## Macaca fascicularis PIR (Pirin) [G7Q298]

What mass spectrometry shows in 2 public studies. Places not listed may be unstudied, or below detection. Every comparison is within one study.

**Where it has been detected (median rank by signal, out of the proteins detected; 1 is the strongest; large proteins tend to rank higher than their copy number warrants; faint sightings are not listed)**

- spinal cord: rank 1400 of 5200 (1 study)
- cerebral cortex: rank 2000 of 5300 (1 study)

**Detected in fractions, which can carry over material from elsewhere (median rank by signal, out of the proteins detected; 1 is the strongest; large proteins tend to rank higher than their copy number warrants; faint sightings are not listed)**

- cerebral cortex, synaptosomes: rank 1700 of 7900 (1 study)